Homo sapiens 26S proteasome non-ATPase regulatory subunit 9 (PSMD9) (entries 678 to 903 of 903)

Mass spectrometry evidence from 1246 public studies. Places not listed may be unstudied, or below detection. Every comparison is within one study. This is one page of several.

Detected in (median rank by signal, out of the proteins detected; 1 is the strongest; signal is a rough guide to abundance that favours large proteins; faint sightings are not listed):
• KM12 cells: rank 2700 of 6700 (1 study)
• Burkitt lymphoma tumor: rank 2300 of 4900 (1 study)
• perirhinal cortex: rank 2300 of 4900 (1 study)
• exocrine pancreas parenchyma: rank 2500 of 5900 (1 study)
• iPSC-derived neurons: rank 2700 of 6800 (6 studies, 1200 to 4700)
• stem cell-derived cerebral organoids: rank 2500 of 5600 (1 study)
• anus: rank 1700 of 2600 (1 study)
• BxPC-3 cells: rank 1900 of 3300 (3 studies, 1100 to 1900)
• temporal cortex: rank 2400 of 5300 (1 study)
• placental villi: rank 1900 of 3200 (1 study)
• RMG-1 cells: rank 1700 of 2500 (1 study)
• giant cell tumor of bone cells: rank 2800 of 7000 (1 study)
• enteroids: rank 2700 of 6300 (1 study)
• PeTa cells: rank 2000 of 3700 (1 study)
• esophageal epithelium: rank 1700 of 2500 (1 study)
• SK-N-SH cells (Homo sapiens with Japanese encephalitis virus): rank 1900 of 3200 (1 study)
• skin mast cells: rank 1800 of 2900 (1 study)
• honeycomb cyst airway: rank 2000 of 3500 (1 study)
• olfactory bulb: rank 1800 of 2700 (1 study)
• Huh7 cells: rank 2900 of 7300 (10 studies, middle half 1800 to 3100)
• HFF-1 cells (Homo sapiens with Human betaherpesvirus 5): rank 2400 of 5100 (1 study)
• cerebral cortex: rank 2500 of 5500 (4 studies, 2000 to 2600)
• Huh7 xenograft tumor (Homo sapiens with Mus musculus): rank 2300 of 4400 (1 study)
• TT cells: rank 3100 of 8100 (1 study)
• middle temporal gyrus: rank 1900 of 3200 (1 study)
• sensorimotor cortex: rank 1900 of 3200 (1 study)
• hepatocyte-like cells: rank 2000 of 3300 (1 study)
• temporal lobe: rank 2100 of 3800 (1 study)
• peripheral blood leukemia cells: rank 2600 of 5600 (3 studies, 2300 to 2700)
• peripheral blood AML blasts: rank 2600 of 5500 (1 study)
• QH cells: rank 2100 of 3500 (1 study)
• OVSAHO cells: rank 2400 of 5000 (1 study)
• OE33 cells: rank 2300 of 4600 (2 studies, 2200 to 2500)
• SCC-25 cells: rank 2000 of 3300 (1 study)
• iPSC-derived podocytes: rank 2000 of 3400 (1 study)
• SK-N-SH cells: rank 2000 of 3300 (1 study)
• stem cell-derived cardiomyocyte aggregates: rank 2200 of 4000 (1 study)
• interventricular septum: rank 2600 of 5400 (1 study)
• LNCaP AI cells: rank 2900 of 6700 (1 study)
• skin-derived mast cells: rank 2300 of 4100 (1 study)
• IMR-32 cells: rank 2000 of 3200 (1 study)
• urothelial tumor cells: rank 2200 of 3700 (1 study)
• KYSE-270 cells: rank 3200 of 8300 (1 study)
• KM12L4a cells: rank 2700 of 5600 (1 study)
• spleen: rank 2000 of 3200 (1 study)
• Patu-T cells: rank 1900 of 2800 (1 study)
• hepatocytes: rank 2200 of 3800 (6 studies, 1500 to 3200)
• HSC-6 cells: rank 2100 of 3200 (1 study)
• germinal vesicle oocytes: rank 2800 of 6000 (1 study)
• RH36 cells: rank 2400 of 4300 (1 study)
• WPMY-1 cells: rank 2000 of 3100 (1 study)
• trophectoderm stem cells: rank 2000 of 3000 (1 study)
• muscle-tendon tissue: rank 2000 of 3000 (1 study)
• parietal cortex: rank 2300 of 3700 (1 study)
• hepatic progenitor cells: rank 2200 of 3400 (1 study)
• dentate gyrus: rank 2600 of 4900 (1 study)
• hepatocyte spheroids: rank 2100 of 3100 (2 studies, 2000 to 2200)
• CA1 region of hippocampus: rank 2800 of 5300 (1 study)
• midbrain organoids: rank 3000 of 6300 (1 study)
• CD34+ bone marrow cells: rank 2400 of 4100 (1 study)
• SU.86.86 cells: rank 3400 of 7900 (1 study)
• HCCLM3 cells: rank 2900 of 5800 (1 study)
• D283 Med cells: rank 3700 of 9600 (1 study)
• JJN-3 cells: rank 3600 of 8400 (1 study)
• embryonic stem cells: rank 3300 of 7200 (5 studies, 1300 to 4600)
• iPSC-derived cardiomyocyte differentiation culture: rank 2600 of 4400 (1 study)
• NCI-H929 cells: rank 3600 of 8500 (1 study)
• pancreatic stroma: rank 2900 of 5300 (1 study)
• A673 cells: rank 3000 of 5900 (2 studies, 2900 to 3100)
• urothelial tumoroids: rank 2500 of 3800 (1 study)
• EGI-1 cells: rank 3100 of 5800 (1 study)
• intermediate monocytes: rank 2600 of 4100 (1 study)
• HepAD38 cells: rank 2700 of 4400 (1 study)
• retinal pigment epithelium: rank 3500 of 7100 (1 study)
• K029A cells: rank 3400 of 6600 (1 study)
• 451Lu cells: rank 2600 of 4000 (1 study)
• intestinal epithelial cell monolayers: rank 3100 of 5500 (1 study)
• astrocytes (Homo sapiens with Severe acute respiratory syndrome coronavirus 2): rank 3200 of 5600 (1 study)
• fibroblasts (Homo sapiens with Human betaherpesvirus 5): rank 3700 of 6900 (1 study)
• craniopharyngioma: rank 3300 of 5300 (1 study)
• astrocytes (Homo sapiens with Human immunodeficiency virus 1 with Severe acute respiratory syndrome coronavirus 2): rank 3400 of 5600 (1 study)
• proximal tubular epithelial cells: rank 3800 of 6400 (1 study)
• THP-1 macrophages (Homo sapiens with Vaccinia virus): rank 4200 of 7200 (1 study)
• placenta barrier model: rank 4200 of 7000 (1 study)

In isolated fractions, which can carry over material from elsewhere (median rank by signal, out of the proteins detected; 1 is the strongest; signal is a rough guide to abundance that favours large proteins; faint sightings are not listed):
• IMR-90 cells, soluble fraction: rank 500 of 7100 (1 study)
• glioblastoma cells, mitochondria-associated membranes: rank 620 of 7500 (1 study)
• NGP cells, plasma membrane: rank 560 of 5500 (1 study)
• MDA-MB-231 cells, cytosol: rank 550 of 4200 (1 study)
• hemodialysis filter membrane eluate, eluate: rank 290 of 1000 (1 study)
• SU-DHL-5 cells, chromatin: rank 540 of 3400 (1 study)
• hippocampus, RIPA buffer extract: rank 720 of 4200 (1 study)
• retina, lysis buffer extract: rank 780 of 4400 (1 study)
• hippocampus, lysis buffer extract: rank 860 of 4300 (1 study)
• PANC-1 cells, culture medium: rank 700 of 2800 (1 study)
• SW480 cells, culture medium: rank 950 of 5100 (1 study)
• fibroblasts, cytosol (Homo sapiens with Murine respirovirus): rank 1000 of 5900 (1 study)
• fibroblasts, cytosol: rank 1100 of 6100 (1 study)
• K562 cells, NP-40-soluble fraction: rank 1000 of 5400 (1 study)
• HEK293F cells, cytoplasm: rank 1100 of 5700 (1 study)
• HEK293F cells, cytosol: rank 780 of 2900 (1 study)
• engineered vascular tissue, soluble extract: rank 1300 of 8100 (1 study)
• MCF7 cells, extracellular vesicles: rank 770 of 2600 (1 study)
• MDA-MB-231 cells, membranes: rank 1000 of 4300 (1 study)
• MDA-MB-231 cells, culture medium: rank 890 of 3000 (1 study)
• HNSCC cell lines, culture medium: rank 900 of 3000 (1 study)
• pancreatic cancer cell lines, cell surface: rank 1000 of 3600 (1 study)
• LS1034 cells, culture medium: rank 1400 of 5700 (1 study)
• BLaER1 cells, chromatin: rank 1300 of 4800 (1 study)
• iPSC-derived cardiac fibroblast matrix, decellularized extracellular matrix: rank 1500 of 5700 (1 study)
• foreskin fibroblasts, cytoplasm: rank 1600 of 5900 (1 study)

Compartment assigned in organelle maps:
• cytosol: U2OS cells, HEK293 cells, SGBS adipocytes, SGBS preadipocytes, iNeurons, HaCaT cells, CFBE41o- cells, A549 cells

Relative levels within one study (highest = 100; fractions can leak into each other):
• haematopoietic and lymphoid cancer cell lines 100, prostate cancer cell lines 60, urinary tract cancer cells 56, autonomic ganglia cancer cell lines 54, down to biliary tract cancer cell lines 22
• MCF7 cells 100, LCC2 cells 78, HCC1187 cells 72, HCC1954 cells 71, down to SK-BR-3 cells 56
• foreskin fibroblasts 100, embryoid bodies 60, induced pluripotent stem cells 34
• RKO cells 100, HT-29 cells 68, induced pluripotent stem cells 40
• foreskin fibroblasts 100, embryoid bodies 63, embryonic stem cells 45
• foreskin fibroblasts 100, embryoid bodies 66, embryonic stem cells 51
• NB4 cells 100, SD-1 cells 72, Kasumi-1 cells 68, SIG-M5 cells 65, down to SKM-1 cells 33
• Jurkat cells 100, SK-N-AS cells 100, HEK293T cells 47, CAL-33 cells 40
• RPE1 cells 100, U2OS cells 85, HCT116 cells 51, HEK293T cells 41
• HuH-1 cells 100, PH5CH hepatocytes 78, HLE cells 73, SNU-387 cells 72, down to Huh7 cells 33
• MCF7 cells 100, BLM cells 84, SK-MEL-147 cells 77, K562 cells 73, down to LPS141 cells 43
• Panc 10.05 cells 100, MIA PaCa-2 cells 68, AsPC-1 cells 61, HPAC cells 55, down to SW1990 cells 43
• HuH-1 cells 100, PH5CH-LTm cells 79, PH5CH cells 77, HLE cells 72, down to Huh7 cells 33
• CaOV3 cells 100, NIH:OVCAR-3 cells 68, SK-OV-3 cells 64, ES-2 cells 64, down to OVSAHO cells 32
• red blood cells 100, reticulocytes 74, bone marrow reticulocytes 33
• fractions of neural stem cells: cytosol 100, whole 77, nucleus 27

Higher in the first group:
• doxycycline-induced EWSR1-FLI1 knockdown vs untreated — human A673 Ewing sarcoma cells with doxycycline-inducible EWSR1-FLI1 shRNA — 2.3× (n=3)
• SARS-CoV-2 infection (24 h) vs mock — human Calu-3 cells — 1.9× (n=3)
• day 43 vs day 0 of differentiation — human cerebral organoids derived from stem cells — 1.6× (n=4)
• day 70 vs day 0 of differentiation — human cerebral organoids derived from stem cells — 1.7× (n=4)
• 96 h after BCR stimulation vs before stimulation — primary chronic lymphocytic leukemia B cells from peripheral blood of patients, cultured ex vivo — 1.5× (n=6)
• embryoid bodies vs iPSCs — embryoid bodies differentiated from human hi12 iPSCs vs human hi12 induced pluripotent stem cells — 1.7× (n=3)
• embryoid body differentiation vs undifferentiated stem cells — embryoid bodies differentiated from human H9 embryonic stem cells vs human H9 embryonic stem cells — 1.3× (n=3)
• AAV5 triple transfection (72 h) vs mock transfection — human FreeStyle 293-F (HEK293) suspension cells — 1.5× (n=3)
• day 12 of hepatogenic differentiation vs day 0 undifferentiated — human induced pluripotent stem cells undergoing hepatogenic differentiation — 2× (n=4)
• day 12 of HC3X differentiation vs day 0 undifferentiated — human induced pluripotent stem cells undergoing hepatogenic differentiation — 1.5× (n=4)
• HNF4A DNA-binding domain deletion vs wild type, at day 9 — hepatic progenitor cells (day 9 of differentiation) derived from human embryonic stem cells — 1.5× (n=4)
• MERS-CoV infection (24 h) vs mock — human Huh7 hepatoma cells — 1.5× (n=3)
• day 7 vs day 0 of differentiation — human imBMEP-A immortalized bone marrow erythroid progenitor cells — 1.5× (n=8)
• induced hepatocytes vs iPSCs, both control — induced hepatocytes differentiated from human iPSCs in culture vs human induced pluripotent stem cells — 1.7× (n=5)
• day 1 vs day 0 of neuronal differentiation — H9 human embryonic stem cells differentiating into induced neurons by NGN2 induction — 1.6× (n=2)
• day 2 vs day 0 of neuronal differentiation — H9 human embryonic stem cells differentiating into induced neurons by NGN2 induction — 1.9× (n=2)
• day 4 vs day 0 of neuronal differentiation — H9 human embryonic stem cells differentiating into induced neurons by NGN2 induction — 2.4× (n=2)
• day 6 vs day 0 of neuronal differentiation — H9 human embryonic stem cells differentiating into induced neurons by NGN2 induction — 2.5× (n=2); this study has 3 more such comparisons
• 9 days of differentiation vs undifferentiated iPSCs — human iPSC-derived NGN2-induced glial-free excitatory neurons (igNeurons) differentiated from iPSCs — 1.9× (n=3)
• day 7 of neuronal induction vs undifferentiated iPSCs — human iPSC-derived cells carrying doxycycline-inducible NGN2, cultured feeder-free — 1.5× (n=3)
• day 60 vs day 5 of maturation, wild type — human iPSC-derived cardiomyocytes — 6× (n=3)
• iPSC-derived endothelial cells (day 21) vs undifferentiated iPSCs — human iPSC-derived endothelial cells vs human induced pluripotent stem cells — 2.6× (n=3)
• day 17 of differentiation vs day 0 — human induced pluripotent stem cells differentiated into keratinocytes in culture — 1.7× (n=5)
• day 10 of neuronal differentiation vs undifferentiated iPSCs — human KOLF2.1J iPSCs differentiated into neurons in culture — 1.9× (n=5)
• day 14 of neuronal differentiation vs undifferentiated iPSCs — human KOLF2.1J iPSCs differentiated into neurons in culture — 1.9× (n=5)
• day 21 of neuronal differentiation vs undifferentiated iPSCs — human KOLF2.1J iPSCs differentiated into neurons in culture — 1.6× (n=5)
• day 1 vs day 0 of doxycycline-induced NGN3 differentiation — human NGN3-inducible iPSC-derived neurons (NGN3m line) differentiated in culture — 1.8× (n=3)
• day 3 vs day 0 of doxycycline-induced NGN3 differentiation — human NGN3-inducible iPSC-derived neurons (NGN3m line) differentiated in culture — 2.1× (n=3)
• day 4 of differentiation vs day 0 iPSCs — human Ff-I01 iPSCs differentiated into hepatocyte-like cells in 2D culture — 2.1× (n=2)
• day 21 of differentiation vs day 0 iPSCs — human Ff-I01 iPSCs differentiated into hepatocyte-like cells in 2D culture — 1.6× (n=3)
• chromophobe renal cell carcinoma tumour vs adjacent healthy kidney tissue — adjacent non-tumour kidney tissue from patients with chromophobe renal cell carcinoma — 1.9× (n=10)
• aortic valve stenosis vs mitral valve regurgitation — left ventricular myocardial tissue of human adults — 1.8× (n=17)
• NEDD4 siRNA knockdown vs control siRNA — human MDA-MB-231 breast cancer cells — 1.3× (n=3)
• PMA vs untreated — human MO3.13 oligodendroglial cell line — 1.5× (n=3)
• IGF1 supplementation vs none, day 5 of differentiation — primary human myotubes differentiated in culture from skeletal muscle myoblasts in serum-free medium — 1.8× (n=4)
• IGF1 supplementation vs none, day 8 of differentiation — primary human myotubes differentiated in culture from skeletal muscle myoblasts in serum-free medium — 1.5× (n=4)
• IGF1 supplementation vs none, day 10 of differentiation — primary human myotubes differentiated in culture from skeletal muscle myoblasts in serum-free medium — 1.5× (n=4)
• day 10 vs day 1 of differentiation, with IGF1 — primary human myotubes differentiated in culture from skeletal muscle myoblasts in serum-free medium — 1.6× (n=4)
• day 21 neural stem cells vs day 0 iPSCs — 3D neural stem cell spheroids derived from human SBAD2 iPSCs by neural induction vs human SBAD2 induced pluripotent stem cells — 2× (n=5)
• pancreatoblastoma vs normal — formalin-fixed paraffin-embedded pancreas tissue from people — 1.5× (n=9)
• MZ1-resistant vs parental — human SUM159 breast cancer cells — 1.9× (n=4)
• reconditioning with whole blood vs decellularized — tissue-engineered human veins — 4.2× (n=15)

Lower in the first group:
• ITM2B knockdown vs control — migrasomes purified from human 786-O renal carcinoma cells — 1.6× (n=3)
• actinomycin D + nutlin-3a vs untreated — human A549 lung carcinoma cells (lysate) — 3.3× (n=3)
• adipogenic differentiation (14 days) vs undifferentiated — human bone marrow-derived mesenchymal stromal cells expanded in culture — 2.5× (n=5)
• bone marrow (immature) reticulocytes vs circulating reticulocytes — human bone marrow reticulocytes vs human circulating reticulocytes isolated from peripheral blood — 2.2× (n=4)
• 60 days of differentiation vs undifferentiated stem cells — human neocortex-derived neuroepithelial stem cell cultures — 2.6× (n=3)
• CSC-enriched spheroids in serum-free 3D culture vs adherent parental cells in serum-containing medium — human HCT116 colorectal cancer cells — 1.9× (n=3)
• cPDS vs untreated — human HEK293T cells — 1.5× (n=5)
• MG132 vs DMSO in cysteine-free medium — human HEK293T cells — 1.5× (n=4)
• Torin2 (24 h) vs DMSO — human HMC3 microglial cells — 1.6× (n=3)
• miR-940 overexpression vs control pre-miR transfection — human HT-1080 fibrosarcoma cells — 1.7× (n=4)
• iPSC 201B7 vs parental dermal fibroblasts — human induced pluripotent stem cells 201B7 vs human dermal fibroblasts HDF1388 in culture — 2.9× (n=3)
• day 5 vs day 3 of doxycycline-induced NGN3 differentiation — human NGN3-inducible iPSC-derived neurons (NGN3m line) differentiated in culture — 1.5× (n=3)
• severe alcohol-related hepatitis vs healthy liver — RIPA-insoluble protein fraction of human liver tissue — 1.6× (n=11)
• LNCaP prostate cancer cells vs benign RWPE-1 cells, both in MEM — human LNCaP prostate cancer cells vs human RWPE-1 benign prostate epithelial cells — 1.7× (n=3)
• co-culture with neural progenitor cells vs spheroids alone — human MCF-7 breast cancer cells FACS-sorted from 3D spheroids — 1.7× (n=4)
• 100 nM crenolanib vs DMSO control — extracellular vesicles secreted by human MOLM-14 acute myeloid leukemia cells — 1.4× (n=3)
• 500 nM brequinar (7 days) vs DMSO — human PaTu-8902 pancreatic cancer cells — 1.4× (n=3)
• day 18 vs day 0 of neuronal induction, 3D culture — human ReNcell neural stem cells differentiated into neurons — 1.4× (n=2)
• retinoic acid in 10% FBS for 6 days vs undifferentiated — human SH-SY5Y neuroblastoma cells — 1.5× (n=3)
• Sertoli cell only syndrome vs obstructive azoospermia with normal spermatogenesis — formalin-fixed paraffin-embedded testis biopsies from men with azoospermia — 2.2× (n=9)
• miR-141 overexpression vs scrambled control — human WPMY-1 prostate stromal cells — quantified only in Scrambled control (n=3)

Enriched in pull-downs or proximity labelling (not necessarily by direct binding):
• FLAG-AK2 pull-down vs empty vector pull-down, both SDA crosslinked in cells — anti-FLAG pull-downs from human 293 cells transfected with FLAG-AK2 vs anti-FLAG pull-downs from human 293 cells transfected with empty vector — 2.1× (n=3)
• BioID2-CRBN pull-down vs control — streptavidin pull-downs of biotinylated proteins from cultured human epithelial cells expressing BioID2 constructs — quantified only in BioID2-CRBN (n=5)
• RPN11-tag pull-down vs untagged wild-type control, both crosslinked — streptavidin pull-downs from human HCT116 cells — 88× (n=2)
• RPN11-biotin pull-down vs untagged wild-type control, not crosslinked — streptavidin pull-downs from human HCT116 cells — quantified only in RPN11 bait (n=2)
• SH-SZT2 pull-down (starved) vs SH-GFP pull-down — anti-Strep pull-downs from human HEK293 Flp-In T-REx cells inducibly expressing SH-tagged bait — quantified only in SZT2 starved (n=6)
• PSMC2-BirA* pull-down vs BirA* alone — streptavidin pull-downs from human HEK293T (Flp-In T-REx 293) cells with tetracycline-induced expression of the biotin ligase BirA*, grown with biotin — 26× (n=4)
• NUDT5-3xFlag pull-down vs untagged control pull-down — anti-FLAG pull-downs from human HEK293T cells — 2.2× (n=3, technical repeats)
• FRS2-APEX2 pull-down vs FRS2-mNeonGreen no-APEX control, in serum-free medium — streptavidin pull-downs of biotin-phenol-labeled proteins from human UW228 medulloblastoma cells expressing FRS2 fusions — 2.2× (n=3)

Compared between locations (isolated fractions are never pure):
• anion exchange late peak vs protein extract — guanidine-HCl extracts of thoracic aortic aneurysm tissue from patients — quantified only in Protein extract (n=4)
• heparin cation exchange peak vs protein extract — guanidine-HCl extracts of thoracic aortic aneurysm tissue from patients — 5.9× lower (n=4)
• nucleus vs cytosol, resting cells — Homo sapiens CD4+ T cells — 4.8× lower (n=3)
• membrane/organelle fraction vs cytosol, resting cells — Homo sapiens CD4+ T cells — 3.1× lower (n=3)
• fibroblasts vs iPSCs — Homo sapiens — 2.9× higher (n=3)
• foreskin fibroblasts vs H9 embryonic stem cells — Homo sapiens — 2.2× higher (n=3)
• foreskin fibroblasts vs HS980 embryonic stem cells — Homo sapiens — 1.9× higher (n=3)
• nuclear fraction vs cytoplasmic fraction — Homo sapiens HEK293F cells — 1.8× lower (n=4)
• HepG2 cells vs PH5CH hepatocytes — Homo sapiens — 2× lower (n=3)
• HT-29 cells vs iPSCs — Homo sapiens — 1.7× higher (n=3)
• HUVECs vs iPSCs — Homo sapiens — 3.2× higher (n=3)
• hiPS cells vs HEK293 cells, both carrying inducible KRAB-dCas9 — Homo sapiens — 1.7× lower (n=3)
• KURAMOCHI vs NIHOVCAR3 cells — Homo sapiens — 1.7× lower (n=6)
• KURAMOCHI vs CAOV3 cells — Homo sapiens — 2.5× lower (n=6)
• liver sinusoidal endothelial cells vs hepatocytes — Homo sapiens — 3.6× higher (n=3)
• MoVes vs small EVs — extracellular vesicles from human MDA-MB-231 breast cancer cells — 1.5× higher (n=3)
• nucleus vs whole cell input — human neural stem cells — 2.6× lower (n=4)
• nucleus vs cytosol — human neural stem cells — 3.6× lower (n=4)
• hSYN1::dTomato+ neurons vs SOX2::EGFP+ progenitors at day 40 — Homo sapiens — 1.3× higher (n=3)
• hSYN1::dTomato+ neurons vs SOX2::EGFP+ progenitors at day 90 — Homo sapiens — 1.4× lower (n=3)
• RKO cells vs iPSCs — Homo sapiens — 2.5× higher (n=3)
• visceral vs subcutaneous adipose tissue — Homo sapiens — 1.8× lower (n=32)
• whole adipose tissue vs stromal vascular fraction — Homo sapiens — 1.8× higher (n=7)

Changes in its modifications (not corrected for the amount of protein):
• K198 acetylation (O00233): HDAC3 knockout with catalytically inactive HDAC3 vs wild type — human HAP1 cells — 1.6× lower (n=3)
• S129 phosphorylation (O00233): okadaic acid vs untreated — human retinal pigment epithelial cells — 4.6× higher (n=3)
• Y70 phosphotyrosine (O00233): BTK L528W vs wild-type BTK, both DMSO-treated — human TMD8 lymphoma cells expressing BTK — 1.9× lower (n=2)
• Y70 phosphotyrosine (O00233): pirtobrutinib vs DMSO in wild-type BTK cells — human TMD8 lymphoma cells expressing BTK — 2.2× lower (n=2)
• Y70 phosphotyrosine (O00233): pirtobrutinib vs DMSO in BTK L528W cells — human TMD8 lymphoma cells expressing BTK — 2.4× lower (n=3)